Os09g0277800, Enoyl-[acyl-carrier-protein] reductase [NADH] 2, chloroplastic, Oryza sativa [Q6H5J0]

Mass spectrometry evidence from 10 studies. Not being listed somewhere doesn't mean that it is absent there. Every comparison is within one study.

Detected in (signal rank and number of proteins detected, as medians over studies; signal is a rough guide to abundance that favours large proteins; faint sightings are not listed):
seed | no. 220 of 6000 (1 study)
leaf (Oryza sativa with Magnaporthe oryzae) | no. 340 of 2300 (1 study)
leaf | no. 560 of 6200 (7 studies, 160 to 1200)
seedling | no. 860 of 4200 (1 study)
anther | no. 720 of 1700 (1 study)
shoot (Oryza sativa with Rhizoctonia solani) | no. 1400 of 4300 (1 study)
shoot | no. 1500 of 4300 (1 study)

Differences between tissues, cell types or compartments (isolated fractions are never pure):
Oryza sativa | seed vs leaf | 1.8x higher (n=3)